Title: RTF2, Replication termination factor 2, Sus scrofa

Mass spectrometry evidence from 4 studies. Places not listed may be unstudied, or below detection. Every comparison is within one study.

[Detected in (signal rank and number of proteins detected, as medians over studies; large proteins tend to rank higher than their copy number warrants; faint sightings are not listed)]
cecum; rank 1600 of 3500 (1 study)
duodenum; rank 2100 of 3500 (1 study)
granulosa cells; rank 3000 of 4300 (1 study)
pancreas; rank 3600 of 6000 (1 study)
pancreatic ductal organoids; rank 5100 of 8300 (1 study)